== Trehalose exposure and negative-mode metabolites of extensively drug-resistant Mycobacterium tuberculosis ==

An extensively drug-resistant clinical isolate of Mycobacterium tuberculosis was grown as a lawn on agar-supported filters to mid-log phase, then either exposed to 20 mM trehalose or left untreated before rapid metabolic quenching in cold acetonitrile, methanol and water. Trehalose is a glucose disaccharide that the bacillus uses both to build cell-envelope glycolipids such as trehalose mycolates and as a carbon source. The study proposes that diverting trehalose from glycolipid synthesis into central carbon metabolism, a so-called catalytic shift, supports drug-tolerant persisters and the emergence of resistance. Extensive drug resistance means resistance to isoniazid and rifampicin plus key second-line drugs.

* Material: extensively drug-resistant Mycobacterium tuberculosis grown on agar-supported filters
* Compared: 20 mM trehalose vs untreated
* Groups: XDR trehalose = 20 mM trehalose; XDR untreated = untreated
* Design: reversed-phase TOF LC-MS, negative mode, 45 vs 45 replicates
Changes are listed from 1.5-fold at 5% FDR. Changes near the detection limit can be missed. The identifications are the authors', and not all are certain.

Of 27 compounds compared, 6 were higher and none lower in “XDR trehalose” than in “XDR untreated”.

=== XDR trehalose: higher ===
* Hexose phosphate [2.8×, 42/45 agree]
* D-glycero-D-manno-heptose 7-phosphate [1.8×, 39/45 agree]
* Sedoheptulose 7-phosphate [1.8×, 39/45 agree]
* N-Acetylglucosamine 6-phosphate [1.8×, 39/45 agree]
* N-Acetylglucosamine 1-phosphate [1.7×, 39/45 agree]
* Isopropylmalic acid [1.6×, 36/45 agree]

Most of the metabolites that rise are sugar phosphates. They include hexose phosphates, sedoheptulose 7-phosphate of the pentose phosphate pathway, and both N-acetylglucosamine phosphates from the amino-sugar route to cell-wall synthesis. D-glycero-D-manno-heptose 7-phosphate, an isomer of sedoheptulose 7-phosphate with the same value, likely reflects the same signal. This fits glucose released from trehalose entering upper glycolysis. Isopropylmalate, an intermediate of leucine biosynthesis, also rises. The hexose phosphate signal lumps together isomers such as glucose 6-phosphate and fructose 6-phosphate.